# LOC_Os12g43590 (Pyridine nucleotide-disulfide oxidoreductase domain-containing protein 2) in Oryza sativa

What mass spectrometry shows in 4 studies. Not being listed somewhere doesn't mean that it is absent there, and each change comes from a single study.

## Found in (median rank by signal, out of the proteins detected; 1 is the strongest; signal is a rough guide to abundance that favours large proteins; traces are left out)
anther [#1000 of 2000 (1 study)]
seed [#2800 of 6000 (1 study)]
leaf [#3500 of 6200 (3 studies, 2000 to 3800)]